## Macaca mulatta CCT6A Chaperonin containing TCP1 subunit 6A

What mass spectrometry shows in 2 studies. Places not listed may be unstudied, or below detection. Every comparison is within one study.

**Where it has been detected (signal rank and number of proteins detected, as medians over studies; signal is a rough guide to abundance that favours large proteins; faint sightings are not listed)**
dorsolateral prefrontal cortex	no. 440 of 1100 (1 study)
entorhinal cortex	no. 490 of 1300 (1 study)
primary visual cortex	no. 540 of 1200 (1 study)
seminal plasma	no. 660 of 1600 (1 study)